# BT_p548201 – Uncharacterized protein, Bacteroides thetaiotaomicron

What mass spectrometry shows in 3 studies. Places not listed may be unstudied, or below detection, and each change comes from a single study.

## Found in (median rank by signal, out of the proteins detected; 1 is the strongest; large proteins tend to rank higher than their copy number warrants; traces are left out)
cultured cells (Bacteroides thetaiotaomicron with Agathobacter rectalis) — #1100 of 2000 (1 study)
cultured cells — #1200 of 2100 (2 studies, 1100 to 1400)

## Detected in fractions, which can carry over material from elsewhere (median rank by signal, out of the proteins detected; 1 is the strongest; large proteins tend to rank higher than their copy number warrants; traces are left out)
cultured cells, membranes — #930 of 3200 (1 study)

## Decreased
bamH deletion vs wild type [total membrane fraction of Bacteroides thetaiotaomicron VPI-5482 cultured anaerobically in rich medium]: 1.7× (n=3)